# NME5, Nucleoside diphosphate kinase homolog 5 in Homo sapiens

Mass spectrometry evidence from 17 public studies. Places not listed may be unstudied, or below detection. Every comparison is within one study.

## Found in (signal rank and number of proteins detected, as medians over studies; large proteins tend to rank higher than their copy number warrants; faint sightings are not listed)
sperm: no. 640 of 3300 (8 studies, middle half 400 to 920)
nasal epithelium ALI culture: no. 1000 of 4300 (1 study)
nasal epithelium ALI culture (Homo sapiens with Severe acute respiratory syndrome coronavirus 2): no. 1100 of 4300 (1 study)
lung airway cells: no. 730 of 1500 (1 study)
bronchoalveolar lavage fluid: no. 1300 of 4600 (1 study)
air-liquid interface bronchial epithelial cultures (Homo sapiens with Rhinovirus C): no. 1000 of 1900 (1 study)
small airway: no. 1200 of 2600 (1 study)
semen: no. 1100 of 1800 (1 study)
bronchial epithelial cells: no. 2400 of 3700 (1 study)

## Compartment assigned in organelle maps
nucleoplasm (UniProt gives cell projection and cilium): HEK293 cells

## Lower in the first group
early-stage non-small cell lung cancer tumours | large cell carcinoma vs adenocarcinoma | 1.7-fold (n=22)

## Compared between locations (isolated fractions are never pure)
laser-microdissected epithelial cells from human fallopian tube lesions and high-grade serous carcinoma | FOXJ1-positive vs FOXJ1-negative epithelium | 3.4-fold higher (n=25)